## Enoph1 (Enolase-phosphatase E1), Mus musculus

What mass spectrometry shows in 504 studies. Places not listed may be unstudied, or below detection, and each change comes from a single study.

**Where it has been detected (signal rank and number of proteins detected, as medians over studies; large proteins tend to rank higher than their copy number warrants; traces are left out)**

- midbrain  rank 480 of 5100 (1 study)
- pluripotent stem cells  rank 930 of 7000 (1 study)
- nucleus pulposus  rank 760 of 4300 (1 study)
- cortex  rank 810 of 4200 (3 studies, 680 to 1600)
- dentate gyrus granule cell layer  rank 810 of 3700 (1 study)
- neuroblastoma tumor  rank 1300 of 8200 (2 studies, 1100 to 1400)
- brain interstitial fluid  rank 320 of 510 (1 study)
- hypothalamus  rank 990 of 5000 (8 studies, middle half 450 to 1200)
- urine  rank 630 of 2000 (1 study)
- iKras PDAC cells  rank 1000 of 5100 (1 study)
- hippocampal CA pyramidal cell layer  rank 910 of 3800 (1 study)
- microglia  rank 1200 of 6000 (9 studies, middle half 990 to 1600)
- large intestine  rank 1300 of 7300 (1 study)
- olfactory bulb  rank 1100 of 4800 (2 studies, 890 to 1200)
- peripheral nerve  rank 840 of 2900 (1 study)
- neural retina  rank 1200 of 6200 (2 studies, 1100 to 1400)
- morula  rank 900 of 3300 (1 study)
- Neuro-2a cells  rank 1300 of 6900 (3 studies, 1100 to 3200)
- frontal cortex  rank 1100 of 4200 (3 studies, 890 to 2000)
- retina  rank 970 of 3000 (14 studies, middle half 780 to 1200)
- small intestine  rank 1400 of 6000 (2 studies, 800 to 2000)
- forebrain  rank 1200 of 4700 (2 studies, 1200 to 1300)
- striatum  rank 1300 of 5400 (8 studies, middle half 900 to 2000)
- inhibitory forebrain neurons  rank 1100 of 3800 (1 study)
- corpus callosum  rank 1300 of 5100 (2 studies, 1100 to 1500)
- quadriceps muscle  rank 1200 of 4200 (2 studies, 1000 to 1400)
- cortico-hippocampal neurons  rank 1100 of 3800 (1 study)
- reticulocytes  rank 850 of 1900 (1 study)
- spinal cord macrophages  rank 1800 of 8400 (1 study)
- IMG microglial cells  rank 1800 of 7700 (2 studies, 1500 to 2000)
- hippocampus  rank 1300 of 4200 (39 studies, middle half 1000 to 1700)
- alveolar macrophages  rank 1300 of 4000 (1 study)
- cultured microglia  rank 1700 of 7000 (1 study)
- embryonic cerebral cortex  rank 1600 of 6200 (2 studies, 820 to 2400)
- gonadal adipose tissue  rank 1700 of 6400 (1 study)
- E0771 cells  rank 1600 of 6000 (1 study)
- Hoxb8 progenitor cells  rank 1500 of 4800 (1 study)
- lung tumor  rank 1600 of 5500 (1 study)
- thalamus  rank 2000 of 8800 (1 study)
- Hepa 1-6 cells  rank 1700 of 6100 (2 studies, 1000 to 2400)
- primary neurons  rank 2100 of 9200 (1 study)
- brainstem  rank 1600 of 5000 (2 studies, 1500 to 1600)
- cerebellum  rank 1700 of 6000 (9 studies, middle half 1600 to 1800)
- forebrain excitatory neurons  rank 1500 of 4700 (1 study)
- cerebral cortex  rank 1500 of 4500 (13 studies, middle half 1200 to 1800)
- gastrocnemius muscle  rank 1300 of 3400 (5 studies, 1000 to 1900)
- thymus  rank 2000 of 7800 (3 studies, 1700 to 2400)
- small cell lung cancer cells  rank 1800 of 5700 (1 study)
- brain  rank 1700 of 5100 (41 studies, middle half 1300 to 2100)
- testis  rank 1800 of 5900 (7 studies, 590 to 2900)
- sciatic nerve  rank 1700 of 5500 (6 studies, 1200 to 3100)
- Hoxb8-derived macrophages  rank 1700 of 5100 (2 studies, 1500 to 1900)
- aorta  rank 1700 of 4800 (1 study)
- NSC-34 cells  rank 1900 of 6300 (1 study)
- forepaw  rank 1500 of 3500 (1 study)
- bone marrow  rank 2200 of 7600 (2 studies, 1400 to 3000)
- colon  rank 2200 of 7500 (5 studies, 1800 to 3700)
- lens fiber cells  rank 1200 of 2300 (1 study)
- spinal cord  rank 1500 of 3400 (4 studies, 1100 to 1900)
- embryonic stem cells  rank 1800 of 5000 (23 studies, middle half 1400 to 2600)
- BV-2 cells  rank 2000 of 6100 (4 studies, 1200 to 3500)
- rectus femoris muscle  rank 1300 of 2700 (1 study)
- round spermatids  rank 2000 of 6100 (2 studies, 1100 to 2900)
- ventral tegmental area  rank 1500 of 3200 (1 study)
- pancreatic islets  rank 2200 of 7200 (4 studies, 1600 to 3600)
- blood plasma  rank 1300 of 2400 (1 study)
- jejunum  rank 2300 of 7600 (2 studies, 1300 to 3300)
- hippocampal slice culture  rank 1100 of 1800 (1 study)
- pericytes  rank 1900 of 5000 (1 study)
- cortical neurons  rank 2100 of 6000 (5 studies, 900 to 4800)
- glomeruli  rank 2700 of 9700 (1 study)
- mammary tumor cells  rank 1400 of 2700 (1 study)
- neocortex  rank 2000 of 5100 (1 study)
- astrocytes  rank 2300 of 6800 (2 studies, 2000 to 2600)
- cerebrospinal fluid  rank 1300 of 2200 (3 studies, 1000 to 1900)
- naive CD8+ T cells  rank 1900 of 4700 (2 studies, 1700 to 2100)
- prefrontal cortex  rank 2100 of 5600 (4 studies, 1300 to 3000)
- immortalized bone marrow-derived macrophages  rank 2000 of 5100 (3 studies, 780 to 2600)
- blood progenitor cells  rank 2500 of 8300 (1 study)
- MH22a cells  rank 2200 of 6300 (1 study)
- tibialis anterior muscle  rank 1400 of 2300 (2 studies, 1200 to 1500)
- gastruloids  rank 2000 of 5000 (1 study)
- N9 microglia  rank 2200 of 6300 (1 study)
- medial prefrontal cortex  rank 1400 of 2400 (1 study)
- full-grown oocytes  rank 1800 of 4200 (1 study)
- cortical cultures  rank 1900 of 4200 (1 study)
- subcutaneous white adipose tissue  rank 2200 of 6100 (3 studies, 2000 to 2700)
- oocytes and preimplantation embryos  rank 1500 of 2600 (1 study)
- saliva  rank 1500 of 2700 (1 study)
- CD4+ T cells  rank 2400 of 6600 (6 studies, 1600 to 2800)
- tenocytes  rank 2300 of 6200 (1 study)
- NCU10K cells  rank 1800 of 3600 (1 study)
- skin  rank 2200 of 5500 (2 studies, 1700 to 2700)
- cortical cultures (Mus musculus with Human alphaherpesvirus 1)  rank 1900 of 4100 (1 study)
- neural stem cells  rank 1900 of 4000 (3 studies, 780 to 2600)
- Th2 cells  rank 2500 of 7200 (1 study)
- paw skin  rank 2500 of 6900 (2 studies, 2300 to 2700)
- lymph node T cells  rank 2500 of 7000 (1 study)
- cortical astrocytes  rank 2400 of 6500 (1 study)
- splenic red pulp macrophages  rank 2400 of 6400 (1 study)
- NIH-3T3 cells  rank 2100 of 4900 (5 studies, 870 to 3200)
- embryonic fibroblasts  rank 2400 of 6400 (20 studies, middle half 2200 to 3000)
- spleen T cells  rank 1700 of 3300 (1 study)
- AML cells  rank 2300 of 5600 (1 study)
- C2C12 cells  rank 2400 of 6100 (2 studies, 1600 to 3200)
- peritoneal macrophages  rank 2500 of 6800 (1 study)
- CD8+ T cells  rank 2500 of 6800 (9 studies, middle half 2200 to 3400)
- activated B cells  rank 2700 of 7800 (2 studies, 2700 to 2800)
- spermatocytes  rank 2600 of 7000 (1 study)
- ovary  rank 2600 of 6900 (2 studies, 2500 to 2700)
- bone marrow-derived macrophages  rank 2500 of 6300 (6 studies, 1900 to 3700)
- macrophages  rank 2300 of 5500 (2 studies, 1900 to 2700)
- motor cortex  rank 1400 of 2100 (1 study)
- Hoxb8-derived neutrophils  rank 2000 of 3900 (1 study)
- hippocampal neurons  rank 2700 of 7300 (2 studies, 1300 to 4200)
- subcutaneous adipose tissue  rank 2500 of 6200 (2 studies, 2000 to 3000)
- cortical thymic epithelial cells  rank 1700 of 2900 (1 study)
- left ventricle  rank 2200 of 4800 (4 studies, 1400 to 2600)
- brain endothelial cells  rank 2600 of 6400 (2 studies, 2100 to 3100)
- cortical GFP-negative cells  rank 2000 of 3900 (2 studies, 1700 to 2400)
- CLU177 cells  rank 2100 of 4100 (1 study)
- somites  rank 2800 of 7500 (1 study)
- dentate gyrus  rank 2200 of 4700 (1 study)
- visceral adipose tissue  rank 2600 of 6300 (2 studies, 2100 to 3100)
- hematopoietic progenitor cells  rank 2700 of 6600 (1 study)
- pancreatic epithelial cells  rank 2400 of 5400 (1 study)
- 2-cell embryo  rank 1600 of 2200 (1 study)
- Ba/F3 cells  rank 2300 of 4900 (3 studies, 1800 to 3100)
- Pfa1 cells  rank 2100 of 4100 (1 study)
- lung  rank 2600 of 6300 (13 studies, middle half 2100 to 2700)
- skeletal muscle  rank 2000 of 3800 (8 studies, middle half 1800 to 2200)
- mini-oocytes  rank 2600 of 6000 (1 study)
- anterior presomitic mesoderm  rank 2900 of 7500 (1 study)
- LM3 cells  rank 2500 of 5800 (1 study)
- naive CD4+ T cells  rank 2200 of 4200 (2 studies, 2100 to 2200)
- calvarial osteoblasts  rank 2300 of 4800 (1 study)
- epididymal white adipose tissue  rank 2500 of 5500 (4 studies, 2300 to 3000)
- spinal cord neural stem cells  rank 2500 of 5400 (1 study)
- immortalized macrophages  rank 2400 of 4900 (1 study)
- activated CD4+ T cells  rank 2300 of 4600 (2 studies, 2100 to 2500)
- pancreas  rank 2900 of 7400 (2 studies, 2800 to 3100)
- lung fibroblasts  rank 2900 of 7100 (1 study)
- bEnd.3 cells  rank 2500 of 5300 (2 studies, 2000 to 3000)
- oocytes  rank 2100 of 3900 (2 studies, 1100 to 3200)
- granulosa cells  rank 2000 of 3200 (1 study)
- right ventricle  rank 2400 of 4800 (4 studies, 1400 to 3400)
- muscle  rank 2100 of 3500 (2 studies, 1900 to 2200)
- soleus muscle  rank 2400 of 4800 (5 studies, 1400 to 3100)
- CGR8 cells  rank 2700 of 6000 (1 study)
- heart left ventricle  rank 2300 of 4200 (3 studies, 1400 to 2700)
- spleen  rank 3000 of 7000 (10 studies, middle half 2100 to 3400)
- bone marrow-derived dendritic cells  rank 2000 of 3200 (1 study)
- pancreatic cancer cells  rank 3000 of 7100 (1 study)
- stomach  rank 3100 of 7700 (3 studies, 1800 to 4600)
- cancer-associated fibroblasts  rank 2700 of 5500 (1 study)
- T cells  rank 2800 of 6100 (3 studies, 2000 to 4200)
- back skin  rank 2200 of 3600 (1 study)
- bone marrow monocytes  rank 2300 of 4100 (1 study)
- natural killer cells  rank 2400 of 4600 (2 studies, 2000 to 2900)
- embryo  rank 2700 of 5700 (1 study)
- bone marrow neutrophils  rank 2400 of 4200 (1 study)
- activated splenocytes  rank 2600 of 5000 (1 study)
- Y1 cells  rank 2100 of 3400 (1 study)
- B16-F10 cells  rank 3200 of 7400 (1 study)
- pre-B cells  rank 2000 of 3000 (2 studies)
- preosteoclasts  rank 2800 of 5600 (1 study)
- osteoclasts  rank 2200 of 3400 (1 study)
- γδT17 cells  rank 2900 of 6100 (1 study)
- retinal progenitor cells  rank 2600 of 4700 (1 study)
- GT1-7 cells  rank 2300 of 3700 (1 study)
- kidney  rank 3000 of 6000 (13 studies, middle half 2100 to 3700)
- fibroblasts  rank 3100 of 6400 (2 studies, 2800 to 3300)
- cytotoxic T cells  rank 3100 of 6600 (5 studies, 2400 to 3600)
- marginal zone B cells  rank 2700 of 4900 (1 study)
- splenic marginal zone B cells  rank 2700 of 4900 (1 study)
- right atrium  rank 2900 of 5500 (2 studies)
- T-cell blasts  rank 2500 of 4100 (1 study)
- MutuDC cells  rank 3100 of 6400 (1 study)
- posterior presomitic mesoderm  rank 3400 of 7400 (1 study)
- cardiac outflow tract  rank 3100 of 6200 (1 study)
- lung neutrophils  rank 2500 of 4000 (2 studies, 2400 to 2600)
- cecum  rank 2600 of 4200 (1 study)
- BMA3.1A7 cells  rank 3000 of 5500 (1 study)
- spinal cord stem cell cultures  rank 2800 of 4900 (1 study)
- submandibular gland  rank 2500 of 3900 (1 study)
- heart  rank 2800 of 4800 (12 studies, middle half 2200 to 3200)
- spermatogonia  rank 3400 of 7300 (1 study)
- muscle stem cells  rank 3100 of 5900 (2 studies, 2400 to 3700)
- left atrium  rank 2900 of 5300 (2 studies, 2800 to 3100)
- 8-cell embryo  rank 2500 of 3900 (2 studies, 1500 to 3600)
- calvaria  rank 2700 of 4600 (1 study)
- distal colon  rank 3200 of 6000 (1 study)
- blood myeloid cells  rank 3200 of 6000 (1 study)
- tendon  rank 2500 of 3600 (1 study)
- RAW264.7 cells  rank 3000 of 5300 (3 studies, 2100 to 3000)
- preMegE bone marrow progenitors  rank 2700 of 4200 (1 study)
- sublingual gland  rank 2600 of 3900 (1 study)
- skin fibroblasts  rank 3000 of 5400 (1 study)
- intestine  rank 3600 of 7600 (3 studies, 1700 to 3700)
- dorsal root ganglion  rank 3700 of 7900 (3 studies, 3500 to 5100)
- blastocyst  rank 2800 of 4400 (3 studies, 1300 to 3500)
- femur  rank 3300 of 6200 (1 study)
- bone marrow pro/pre-B cells  rank 2700 of 4200 (1 study)
- pelvis  rank 3300 of 6100 (1 study)
- B cells  rank 3300 of 6000 (3 studies, 2000 to 3300)
- proximal colon  rank 3300 of 5900 (1 study)
- gonadal white adipocytes  rank 3800 of 7600 (1 study)
- brown adipose tissue  rank 3200 of 5300 (7 studies, 2300 to 3300)
- forearm bone  rank 3500 of 6400 (1 study)
- B16 cells  rank 3300 of 5600 (1 study)
- hepatoma cells  rank 4100 of 8600 (1 study)
- ileum  rank 3400 of 6100 (1 study)
- liver  rank 3400 of 5800 (36 studies, middle half 2500 to 3900)
- spleen B cells  rank 3400 of 5900 (2 studies, 3100 to 3800)
- colon epithelial cells  rank 3100 of 4700 (3 studies, 1500 to 4300)
- diaphragm  rank 3500 of 6100 (1 study)
- thoracic aorta  rank 4100 of 7900 (1 study)
- head  rank 3500 of 5800 (1 study)
- mIMCD3 cells  rank 3400 of 5400 (1 study)
- LLC cells  rank 3400 of 5500 (1 study)
- ML-1 cells  rank 3900 of 7000 (1 study)
- J774A.1 cells  rank 3600 of 5900 (1 study)
- primary myoblasts  rank 3700 of 6000 (1 study)
- pancreatic cancer organoids  rank 3600 of 5100 (1 study)
- podocytes  rank 4400 of 7400 (1 study)
- hippocampal graft (Homo sapiens with Mus musculus)  rank 4700 of 7600 (1 study)
- embryo head  rank 4700 of 7400 (1 study)
- MIN6 cells  rank 5100 of 8300 (1 study)
- kidney glomerulus  rank 5400 of 8800 (1 study)

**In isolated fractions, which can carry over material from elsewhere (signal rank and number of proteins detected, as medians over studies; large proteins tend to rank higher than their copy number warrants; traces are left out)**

- hippocampus, cytosol  rank 340 of 7800 (1 study)
- cerebral cortex, cytosol  rank 370 of 8200 (1 study)
- cortical neuron neurites, neurites  rank 520 of 4500 (1 study)
- striatum, synaptosomes  rank 860 of 7800 (1 study)
- cerebral cortex, synaptosomes  rank 970 of 8100 (1 study)
- cortical neuron soma, soma  rank 930 of 5800 (1 study)
- hippocampus, synaptosomes  rank 1200 of 8100 (1 study)
- brain microvessels, microvascular fragments  rank 1300 of 9100 (1 study)
- C2C12 cells, cytoplasm  rank 1200 of 6900 (1 study)
- gonadal white adipocytes, culture medium  rank 1200 of 6900 (1 study)
- cortical cultures, culture medium (Mus musculus with Human alphaherpesvirus 1)  rank 740 of 2600 (1 study)
- bone marrow, cytoplasm  rank 1300 of 7300 (1 study)
- brain endothelial cells, extracellular vesicles  rank 1100 of 4900 (1 study)
- embryonic stem cells, nucleus  rank 1000 of 4200 (1 study)

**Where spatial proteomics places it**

- cytosol  E14TG2a cells
- cytoplasm  liver

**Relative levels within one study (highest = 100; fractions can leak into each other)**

- brain 100, kidney 45, liver 23
- brain 100, kidney 22, liver 19
- brain 100, small intestine 75, skeletal muscle 56, large intestine 50, down to liver 21
- dorsal spinal cord 100, paw skin 44, sciatic nerve 36, dorsal root ganglion 29
- fractions of neural stem cells: cytosol 100, whole 40, nucleus 6
- fractions of 4T1 cells: motile vesicles 100, blebbisomes 56, large extracellular vesicles 47, 2800 g pellet 30, down to small extracellular vesicles 28

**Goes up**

- B cells purified from lymph nodes of adult C57BL/6 mice; anti-IgM (40 h) vs naive: 2× (n=3)
- B cells purified from lymph nodes of adult C57BL/6 mice; anti-IgM + anti-CD40 (40 h) vs naive: 2.3× (n=3)
- B cells purified from lymph nodes of adult C57BL/6 mice; anti-IgM + anti-CD40 + IL-4 (40 h) vs naive: 1.7× (n=3)
- mouse embryonic fibroblasts and early iPSC colonies during reprogramming with Yamanaka factors; day 3 vs day 0 of reprogramming, CYLD-deficient: 1.9× (n=3)
- whole lenses of postnatal day 30 C57BL/6J mice vs whole lenses of postnatal day 1 C57BL/6J mice; postnatal day 30 vs postnatal day 1, wild type: 1.6× (n=3)
- distant normal liver tissue of mice with hepatocellular carcinoma; HCC recurrence vs no recurrence: 2.7× (n=7)
- oocytes isolated from mouse ovaries; postnatal day 15 vs day 10: 1.5× (n=6)

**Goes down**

- primary CD4+ T cells from mice transduced with an empty vector; CD3/CD28 activation for 48 h vs non-stimulated, empty vector: 1.7× (n=4)
- EpCAM+ colonic epithelial cells sorted from distal colon of C57BL/6 mice; wild-type C. rodentium-attached cells (6 dpi) vs uninfected: 3.7× (n=3)
- EpCAM+ colonic epithelial cells sorted from distal colon of C57BL/6 mice; CRM12 C. rodentium-attached cells (6 dpi) vs uninfected: 3.2× (n=3)
- EpCAM+ colonic epithelial cells sorted from distal colon of C57BL/6 mice; C. rodentium-attached vs non-attached cells, CRM12 infection at 6 dpi: 1.8× (n=3)
- mouse embryonic fibroblasts and early iPSC colonies during reprogramming with Yamanaka factors; CYLD-deficient vs wild-type, day 3 of reprogramming: 2.3× (n=3)
- mouse embryonic fibroblasts and early iPSC colonies during reprogramming with Yamanaka factors; CYLD-deficient vs wild-type, day 4 of reprogramming: 2.3× (n=3)
- mouse embryonic stem cells (E14TG2a) differentiated towards epiblast-like cells; 48 h of epiblast-like cell induction vs untreated: 1.7× (n=4)
- mouse embryonic stem cells (E14TG2a) differentiated towards epiblast-like cells; 72 h of epiblast-like cell induction vs untreated: 1.7× (n=4)
- mouse E14Tg2a embryonic stem cells; 2iL to serum/LIF for 7 days vs 2iL: 1.7× (n=3)
- gastrocnemius muscle of adult male mice; COX10 knockout vs wild type: 3.2× (n=3)
- mouse embryonic stem cell-derived gastruloids; 96 h vs 0 h: 1.8× (n=3)
- mouse embryonic stem cell-derived gastruloids; 120 h vs 0 h: 1.9× (n=3)
- intestinal epithelial cells isolated from the colon of mice; wild-type Citrobacter rodentium infection vs uninfected: 2× (n=2)
- oocyte-like cells (mini-oocytes) induced in culture from mouse embryonic stem cells vs fully grown oocytes collected from ovaries of mice; 4F mini-oocytes (day 21) vs in vivo fully grown oocytes: 1.6× (n=3)
- oocytes isolated from mouse ovaries; postnatal day 5 vs day 2: 1.6× (n=6)
- sorted male germ cells from mouse testis; zygotene vs leptotene spermatocytes: 1.6× (n=3)

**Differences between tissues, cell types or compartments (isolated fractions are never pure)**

- extracellular vesicles from mouse 4T1 breast cancer cells; MoVes vs small EVs: 3.9× higher (n=3)
- extracellular vesicles from mouse 4T1 breast cancer cells; MoVes vs large EVs: 1.7× higher (n=3)
- Mus musculus; brain capillary fraction vs whole brain lysate: 7.4× lower (n=4)
- Mus musculus; isolated brain endothelial cells vs full brain tissue: 4.9× lower (n=4)
- Mus musculus; cerebellum vs frontal cortex: 1.7× lower (n=8)
- Mus musculus; GFP-positive interneurons vs GFP-negative cells, both sham: 2.1× lower (n=6)
- Mus musculus; cTECs vs mTECs: 1.3× higher (n=3)
- Mus musculus; dorsal spinal cord vs dorsal root ganglia: 3.5× higher (n=6)
- Mus musculus; kidney vs brain: 2.3× lower (n=2)
- Mus musculus; kidney vs brain: 4.5× lower (n=2)
- Mus musculus; liver vs brain: 4.3× lower (n=2)
- Mus musculus; liver vs brain: 5.3× lower (n=2)
- mouse neural stem cells; nucleus vs whole cell input: 6.6× lower (n=4)
- mouse neural stem cells; nucleus vs cytosol: 17× lower (n=4)
- Mus musculus; pDC vs cDC1: 1.6× lower (n=4)